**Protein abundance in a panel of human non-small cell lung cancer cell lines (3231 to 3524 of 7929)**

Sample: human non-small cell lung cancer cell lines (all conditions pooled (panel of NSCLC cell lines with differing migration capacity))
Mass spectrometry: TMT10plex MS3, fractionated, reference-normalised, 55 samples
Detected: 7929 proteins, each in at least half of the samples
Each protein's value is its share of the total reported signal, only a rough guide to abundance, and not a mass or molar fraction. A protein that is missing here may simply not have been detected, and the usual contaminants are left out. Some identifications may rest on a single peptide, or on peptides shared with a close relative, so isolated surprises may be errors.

CGGBP1 (CGG triplet repeat-binding protein 1): 30 ppm; PTPRK (Receptor-type tyrosine-protein phosphatase kappa): 30 ppm; RBMXL1 (RNA binding motif protein, X-linked-like-1): 30 ppm; URB2 (Unhealthy ribosome biogenesis protein 2 homolog): 30 ppm; GEMIN4 (Gem-associated protein 4): 30 ppm; ASAP1 (Arf-GAP with SH3 domain, ANK repeat and PH domain-containing protein 1): 30 ppm; CTSZ (Cathepsin Z): 30 ppm; CASP8 (Caspase-8): 30 ppm; POLR3A (DNA-directed RNA polymerase III subunit RPC1): 30 ppm; COG7 (Conserved oligomeric Golgi complex subunit 7): 30 ppm.
FERMT1 (Fermitin family homolog 1): 30 ppm; THOC6 (THO complex subunit 6): 30 ppm; EIF4G3 (Eukaryotic translation initiation factor 4 gamma 3): 30 ppm; RELCH (RAB11-binding protein RELCH): 30 ppm; NOTCH2 (Neurogenic locus notch homolog protein 2): 30 ppm; POLE3 (DNA polymerase epsilon subunit 3): 30 ppm; RNF14 (E3 ubiquitin-protein ligase RNF14): 30 ppm; MGLL (Monoglyceride lipase): 30 ppm; ECSIT (Evolutionarily conserved signaling intermediate in Toll pathway, mitochondrial): 30 ppm; BRD3 (Bromodomain-containing protein 3): 30 ppm.
NABP2 (SOSS complex subunit B1): 30 ppm; TUT7 (Terminal uridylyltransferase 7): 30 ppm; GEMIN6 (Gem-associated protein 6): 30 ppm; RBCK1 (RanBP-type and C3HC4-type zinc finger-containing protein 1): 30 ppm; NSA2 (Ribosome biogenesis protein NSA2 homolog): 29 ppm; SEC62 (Translocation protein SEC62): 29 ppm; SIRT5 (NAD-dependent protein deacylase sirtuin-5, mitochondrial): 29 ppm; KTI12 (Protein KTI12 homolog): 29 ppm; PIK3R1 (Phosphatidylinositol 3-kinase regulatory subunit alpha): 29 ppm; GPATCH1 (G patch domain-containing protein 1): 29 ppm.
DPH5 (Diphthine methyl ester synthase): 29 ppm; AMDHD2 (N-acetylglucosamine-6-phosphate deacetylase): 29 ppm; GIPC1 (PDZ domain-containing protein GIPC1): 29 ppm; SPECC1L (Cytospin-A): 29 ppm; SMARCD2 (SWI/SNF-related matrix-associated actin-dependent regulator of chromatin subfamily D member 2): 29 ppm; NHSL3 (NHS-like protein 3): 29 ppm; FNBP4 (Formin-binding protein 4): 29 ppm; USP11 (Ubiquitin carboxyl-terminal hydrolase 11): 29 ppm; UBE2D4 (Ubiquitin-conjugating enzyme E2 D4): 29 ppm; FADD (FAS-associated death domain protein): 29 ppm.
NPEPL1 (Probable aminopeptidase NPEPL1): 29 ppm; MLPH (Melanophilin): 29 ppm; RAB1C (Putative Ras-related protein Rab-1C): 29 ppm; WDR45B (WD repeat domain phosphoinositide-interacting protein 3): 29 ppm; FAT1 (Protocadherin Fat 1): 29 ppm; PLEKHA6 (Pleckstrin homology domain-containing family A member 6): 29 ppm; HCCS (Holocytochrome c-type synthase): 29 ppm; PPIL4 (Peptidyl-prolyl cis-trans isomerase-like 4): 29 ppm; MAIP1 (m-AAA protease-interacting protein 1, mitochondrial): 29 ppm; GLTP (Glycolipid transfer protein): 29 ppm.
PDE4DIP (Myomegalin): 29 ppm; TSEN34 (tRNA-splicing endonuclease subunit Sen34): 29 ppm; TEX10 (Testis-expressed protein 10): 29 ppm; PRP4K (Serine/threonine-protein kinase PRP4 homolog): 29 ppm; ASCC1 (Activating signal cointegrator 1 complex subunit 1): 29 ppm; MMP14 (Matrix metalloproteinase-14): 29 ppm; ATM (Serine-protein kinase ATM): 29 ppm; RTKN (Rhotekin): 29 ppm; IRAK1 (Interleukin-1 receptor-associated kinase 1): 29 ppm; ZNF609 (Zinc finger protein 609): 29 ppm.
PHPT1 (14 kDa phosphohistidine phosphatase): 29 ppm; NQO2 (Ribosyldihydronicotinamide dehydrogenase [quinone]): 29 ppm; ATG12 (Ubiquitin-like protein ATG12): 29 ppm; GMEB2 (Glucocorticoid modulatory element-binding protein 2): 29 ppm; SUZ12 (Polycomb protein SUZ12): 29 ppm; APBA1 (Amyloid-beta A4 precursor protein-binding family A member 1): 29 ppm, detected in 48 of 55; ZNF143 (Zinc finger protein 143): 29 ppm; CTBS (Di-N-acetylchitobiase): 28 ppm; NT5DC3 (5'-nucleotidase domain-containing protein 3): 28 ppm; MICALL2 (MICAL-like protein 2): 28 ppm.
ERGIC3 (Endoplasmic reticulum-Golgi intermediate compartment protein 3): 28 ppm; AKR1D1 (Aldo-keto reductase family 1 member D1): 28 ppm, detected in 54 of 55; RNF31 (E3 ubiquitin-protein ligase RNF31): 28 ppm; SPTLC1 (Serine palmitoyltransferase 1): 28 ppm; DPCD (Protein DPCD): 28 ppm; UNC119B (Protein unc-119 homolog B): 28 ppm; EDRF1 (Erythroid differentiation-related factor 1): 28 ppm; NUDT2 (Bis(5'-nucleosyl)-tetraphosphatase [asymmetrical]): 28 ppm; MELTF (Melanotransferrin): 28 ppm; ATP5PB (ATP synthase peripheral stalk subunit b, mitochondrial): 28 ppm.
COQ8B (Atypical kinase COQ8B, mitochondrial): 28 ppm; PDF (Peptide deformylase, mitochondrial): 28 ppm; GBP2 (Guanylate-binding protein 2): 28 ppm; NSD2 (Histone-lysine N-methyltransferase NSD2): 28 ppm; TSTD1 (Thiosulfate:glutathione sulfurtransferase): 28 ppm; CCNK (Cyclin-K): 28 ppm; KIF20A (Kinesin-like protein KIF20A): 28 ppm; ERBIN (Erbin): 28 ppm; ERAP2 (Endoplasmic reticulum aminopeptidase 2): 28 ppm; ARRDC1 (Arrestin domain-containing protein 1): 28 ppm.
C8orf82 (UPF0598 protein C8orf82): 28 ppm; FOCAD (Focadhesin): 28 ppm; SH3BP1 (SH3 domain-binding protein 1): 28 ppm; TRIM2 (Tripartite motif-containing protein 2): 28 ppm; SNX17 (Sorting nexin-17): 28 ppm; TMEM109 (Voltage-gated monoatomic cation channel TMEM109): 28 ppm; SMTN (Smoothelin): 28 ppm; MICALL1 (MICAL-like protein 1): 28 ppm; MBD2 (Methyl-CpG-binding domain protein 2): 28 ppm; TLK2 (Serine/threonine-protein kinase tousled-like 2): 28 ppm.
NAA35 (N-alpha-acetyltransferase 35, NatC auxiliary subunit): 28 ppm; SURF6 (Surfeit locus protein 6): 28 ppm; ZC3HC1 (Zinc finger C3HC-type protein 1): 28 ppm; STAT5B (Signal transducer and activator of transcription 5B): 28 ppm; TMX3 (Protein disulfide-isomerase TMX3): 28 ppm; MRPS15 (Small ribosomal subunit protein uS15m): 28 ppm; CWF19L2 (CWF19-like protein 2): 27 ppm; ECE1 (Endothelin-converting enzyme 1): 27 ppm; THNSL1 (Threonine synthase-like 1): 27 ppm; STX17 (Syntaxin-17): 27 ppm.
TMED7 (Transmembrane emp24 domain-containing protein 7): 27 ppm; CBR4 (3-oxoacyl-[acyl-carrier-protein] reductase): 27 ppm; MAP4K5 (Mitogen-activated protein kinase kinase kinase kinase 5): 27 ppm; CCDC9 (Coiled-coil domain-containing protein 9): 27 ppm; DPF2 (Zinc finger protein ubi-d4): 27 ppm; RFC3 (Replication factor C subunit 3): 27 ppm; CCDC88A (Girdin): 27 ppm; FN3K (Fructosamine-3-kinase): 27 ppm; SCFD2 (Sec1 family domain-containing protein 2): 27 ppm; LYAR (Cell growth-regulating nucleolar protein): 27 ppm.
TPBG (Trophoblast glycoprotein): 27 ppm; THADA (tRNA (32-2'-O)-methyltransferase regulator THADA): 27 ppm; PDCD2L (Programmed cell death protein 2-like): 27 ppm; NECTIN2 (Nectin-2): 27 ppm; CDC42EP1 (Cdc42 effector protein 1): 27 ppm; ACP2 (Lysosomal acid phosphatase): 27 ppm; CA2 (Carbonic anhydrase 2): 27 ppm, detected in 54 of 55; TXNDC9 (Thioredoxin domain-containing protein 9): 27 ppm; ZNF281 (Zinc finger protein 281): 27 ppm; EXOC6 (Exocyst complex component 6): 27 ppm.
BCAS3 (BCAS3 microtubule associated cell migration factor): 27 ppm; DMAC2L (ATP synthase subunit s, mitochondrial): 27 ppm; C1orf52 (UPF0690 protein C1orf52): 27 ppm; SRCAP (Helicase SRCAP): 27 ppm; TOMM5 (Mitochondrial import receptor subunit TOM5 homolog): 27 ppm; R3HDM1 (R3H domain-containing protein 1): 27 ppm; KIF11 (Kinesin-like protein KIF11): 27 ppm; NADSYN1 (Glutamine-dependent NAD(+) synthetase): 27 ppm; FBLIM1 (Filamin-binding LIM protein 1): 27 ppm; ARID1B (AT-rich interactive domain-containing protein 1B): 27 ppm.
MRPL2 (Large ribosomal subunit protein uL2m): 27 ppm; VPS13A (Intermembrane lipid transfer protein VPS13A): 27 ppm; SNRPC (U1 small nuclear ribonucleoprotein C): 27 ppm; HMOX1 (Heme oxygenase 1): 27 ppm; MGST1 (Microsomal glutathione S-transferase 1): 27 ppm; MAX (Protein max): 27 ppm; NECAP2 (Adaptin ear-binding coat-associated protein 2): 27 ppm; NTPCR (Cancer-related nucleoside-triphosphatase): 27 ppm; SRGAP2B (SLIT-ROBO Rho GTPase-activating protein 2B): 27 ppm; PON2 (Serum paraoxonase/arylesterase 2): 27 ppm.
HDHD3 (Haloacid dehalogenase-like hydrolase domain-containing protein 3): 27 ppm; WAPL (Wings apart-like protein homolog): 27 ppm; SPATA20 (Spermatogenesis-associated protein 20): 27 ppm; KCTD12 (BTB/POZ domain-containing protein KCTD12): 27 ppm; ANKMY2 (Ankyrin repeat and MYND domain-containing protein 2): 27 ppm; PPP1R21 (Protein phosphatase 1 regulatory subunit 21): 27 ppm; ARGLU1 (Arginine and glutamate-rich protein 1): 27 ppm, detected in 47 of 55; PPP1R12C (Protein phosphatase 1 regulatory subunit 12C): 27 ppm; MCAT (Malonyl-CoA-acyl carrier protein transacylase, mitochondrial): 27 ppm; LRCH3 (DISP complex protein LRCH3): 27 ppm.
TP53 (Cellular tumor antigen p53): 26 ppm; PTK7 (Inactive tyrosine-protein kinase 7): 26 ppm; OTUD7B (OTU domain-containing protein 7B): 26 ppm; KEAP1 (Kelch-like ECH-associated protein 1): 26 ppm; MZT2B (Mitotic-spindle organizing protein 2B): 26 ppm; PARVA (Alpha-parvin): 26 ppm; ENDOG (Endonuclease G, mitochondrial): 26 ppm; POGLUT1 (Protein O-glucosyltransferase 1): 26 ppm; NRF1 (Nuclear respiratory factor 1): 26 ppm; GLE1 (mRNA export factor GLE1): 26 ppm.
DICER1 (Endoribonuclease Dicer): 26 ppm; METTL16 (RNA N(6)-adenosine-methyltransferase METTL16): 26 ppm; SAMD9 (Sterile alpha motif domain-containing protein 9): 26 ppm; NUBP2 (Cytosolic Fe-S cluster assembly factor NUBP2): 26 ppm; KIF13A (Kinesin-like protein KIF13A): 26 ppm; EHHADH (Peroxisomal bifunctional enzyme): 26 ppm; SZRD1 (SUZ RNA-binding domain-containing): 26 ppm; SPMIP6 (Sperm microtubule inner protein 6): 26 ppm; ACSF3 (Malonate--CoA ligase ACSF3, mitochondrial): 26 ppm; PPP1R2B (Protein phosphatase inhibitor 2 family member B): 26 ppm.
EHBP1L1 (EH domain-binding protein 1-like protein 1): 26 ppm; VRK1 (Serine/threonine-protein kinase VRK1): 26 ppm; KIF14 (Kinesin-like protein KIF14): 26 ppm; LEO1 (RNA polymerase-associated protein LEO1): 26 ppm; CCZ1B (Vacuolar fusion protein CCZ1 homolog B): 26 ppm; SMC5 (Structural maintenance of chromosomes protein 5): 26 ppm; VPS18 (Vacuolar protein sorting-associated protein 18 homolog): 26 ppm; METTL1 (tRNA (guanine-N(7)-)-methyltransferase): 26 ppm; METAP2 (Methionine aminopeptidase 2): 26 ppm; KLC3 (Kinesin light chain 3): 26 ppm.
NAB2 (NGFI-A-binding protein 2): 26 ppm; GNL2 (Nucleolar GTP-binding protein 2): 26 ppm; UBE3C (Ubiquitin-protein ligase E3C): 26 ppm; CWC27 (Spliceosome-associated protein CWC27 homolog): 26 ppm; CDC42BPA (Serine/threonine-protein kinase MRCK alpha): 26 ppm; NEU1 (Sialidase-1): 26 ppm; CD46 (Membrane cofactor protein): 26 ppm; MUC1 (Mucin-1): 26 ppm; SCAMP3 (Secretory carrier-associated membrane protein 3): 26 ppm; MRM1 (rRNA methyltransferase 1, mitochondrial): 26 ppm.
FGD4 (FYVE, RhoGEF and PH domain-containing protein 4): 26 ppm; NHERF2 (Na(+)/H(+) exchange regulatory cofactor NHE-RF2): 26 ppm; PTGFRN (Prostaglandin F2 receptor negative regulator): 26 ppm; POLR3D (DNA-directed RNA polymerase III subunit RPC4): 26 ppm; STXBP1 (Syntaxin-binding protein 1): 26 ppm; ZGPAT (Zinc finger CCCH-type with G patch domain-containing protein): 26 ppm; PHYH (Phytanoyl-CoA dioxygenase, peroxisomal): 26 ppm; CWC25 (Pre-mRNA-splicing factor CWC25 homolog): 26 ppm; OXA1L (Mitochondrial inner membrane protein OXA1L): 26 ppm; LSM7 (U6 snRNA-associated Sm-like protein LSm7): 26 ppm, detected in 54 of 55.
TCF25 (Ribosome quality control complex subunit TCF25): 26 ppm; FBXO30 (F-box only protein 30): 25 ppm; TFB2M (Dimethyladenosine transferase 2, mitochondrial): 25 ppm; DNMBP (Dynamin-binding protein): 25 ppm; DHX33 (ATP-dependent RNA helicase DHX33): 25 ppm; EHMT2 (Histone-lysine N-methyltransferase EHMT2): 25 ppm; PRC1 (Protein regulator of cytokinesis 1): 25 ppm; CUSTOS (Protein CUSTOS): 25 ppm; VPS26B (Vacuolar protein sorting-associated protein 26B): 25 ppm; MEF2D (Myocyte-specific enhancer factor 2D): 25 ppm.
DSCC1 (Sister chromatid cohesion protein DCC1): 25 ppm; PTGR3 (Prostaglandin reductase 3): 25 ppm; TSC22D1 (TSC22 domain family protein 1): 25 ppm; UBE2A (Ubiquitin-conjugating enzyme E2 A): 25 ppm; INTS10 (Integrator complex subunit 10): 25 ppm; SMARCA1 (SWI/SNF-related matrix-associated actin-dependent regulator of chromatin subfamily A member 1): 25 ppm; CORO1A (Coronin-1A): 25 ppm; HPF1 (Histone PARylation factor 1): 25 ppm; RBM5 (RNA-binding protein 5): 25 ppm; TNRC6B (Trinucleotide repeat-containing gene 6B protein): 25 ppm.
CNOT4 (CCR4-NOT transcription complex subunit 4): 25 ppm; HEATR3 (HEAT repeat-containing protein 3): 25 ppm; COMMD5 (COMM domain-containing protein 5): 25 ppm; TRIP6 (Thyroid receptor-interacting protein 6): 25 ppm; IRS2 (Insulin receptor substrate 2): 25 ppm; NRP1 (Neuropilin-1): 25 ppm; HAX1 (HCLS1-associated protein X-1): 25 ppm; CIAO2A (Cytosolic iron-sulfur assembly component 2A): 25 ppm; CCNB1 (G2/mitotic-specific cyclin-B1): 25 ppm; RB1 (Retinoblastoma-associated protein): 25 ppm.
CPT1A (Carnitine O-palmitoyltransferase 1, liver isoform): 25 ppm; RPS6KB1 (Ribosomal protein S6 kinase beta-1): 25 ppm; DESI1 (Desumoylating isopeptidase 1): 25 ppm; COL1A2 (Collagen alpha-2(I) chain): 25 ppm; SACM1L (Phosphatidylinositol-3-phosphatase SAC1): 25 ppm; NSRP1 (Nuclear speckle splicing regulatory protein 1): 25 ppm; OSBPL3 (Oxysterol-binding protein-related protein 3): 25 ppm; KCTD9 (BTB/POZ domain-containing protein KCTD9): 25 ppm; LTV1 (Protein LTV1 homolog): 25 ppm; OTUD6B (Deubiquitinase OTUD6B): 25 ppm.
EARS2 (Nondiscriminating glutamyl-tRNA synthetase EARS2, mitochondrial): 25 ppm; MYD88 (Myeloid differentiation primary response protein MyD88): 25 ppm; TDRKH (Tudor and KH domain-containing protein): 25 ppm; MRPS6 (Small ribosomal subunit protein bS6m): 25 ppm; RAB5A (Ras-related protein Rab-5A): 25 ppm; CARS2 (Probable cysteine--tRNA ligase, mitochondrial): 25 ppm; CBLL1 (E3 ubiquitin-protein ligase Hakai): 25 ppm; GNPDA2 (Glucosamine-6-phosphate deaminase 2): 25 ppm; NAGA (Alpha-N-acetylgalactosaminidase): 25 ppm; LYRM4 (LYR motif-containing protein 4): 25 ppm.
MTCL2 (Microtubule cross-linking factor 2): 25 ppm; OSBPL9 (Oxysterol-binding protein-related protein 9): 25 ppm; RAB27B (Ras-related protein Rab-27B): 25 ppm; HPDL (4-hydroxyphenylpyruvate dioxygenase-like protein): 25 ppm; TANK (TRAF family member-associated NF-kappa-B activator): 24 ppm; NLRP2 (NACHT, LRR and PYD domains-containing protein 2): 24 ppm; GALNS (N-acetylgalactosamine-6-sulfatase): 24 ppm; BUD13 (BUD13 homolog): 24 ppm; EXOC6B (Exocyst complex component 6B): 24 ppm; RPN2 (Dolichyl-diphosphooligosaccharide--protein glycosyltransferase subunit 2): 24 ppm.
COX19 (Cytochrome c oxidase assembly protein COX19): 24 ppm; PARP14 (Protein mono-ADP-ribosyltransferase PARP14): 24 ppm; DOHH (Deoxyhypusine hydroxylase): 24 ppm; VTI1B (Vesicle transport through interaction with t-SNAREs homolog 1B): 24 ppm; CCDC43 (Coiled-coil domain-containing protein 43): 24 ppm; SETD2 (Histone-lysine N-methyltransferase SETD2): 24 ppm; SP100 (Nuclear autoantigen Sp-100): 24 ppm; TBC1D4 (TBC1 domain family member 4): 24 ppm; ATP6V0A1 (V-type proton ATPase 116 kDa subunit a 1): 24 ppm; ITGA5 (Integrin alpha-5): 24 ppm.
NOC3L (Nucleolar complex protein 3 homolog): 24 ppm; MRPL55 (Large ribosomal subunit protein mL55): 24 ppm, detected in 39 of 55; ASF1B (Histone chaperone ASF1B): 24 ppm; METTL5 (rRNA N(6)-adenosine-methyltransferase METTL5): 24 ppm; AHCYL2 (Adenosylhomocysteinase 3): 24 ppm; MGA (MAX gene-associated protein): 24 ppm; MRC2 (C-type mannose receptor 2): 24 ppm; WIZ (Protein Wiz): 24 ppm; ELOVL1 (Very long chain fatty acid elongase 1): 24 ppm; URI1 (Unconventional prefoldin RPB5 interactor 1): 24 ppm.
TRIM3 (Tripartite motif-containing protein 3): 24 ppm; PLEKHF2 (Pleckstrin homology domain-containing family F member 2): 24 ppm; POLB (DNA polymerase beta): 24 ppm; PPP2R5A (Serine/threonine-protein phosphatase 2A 56 kDa regulatory subunit alpha isoform): 24 ppm, detected in 47 of 55.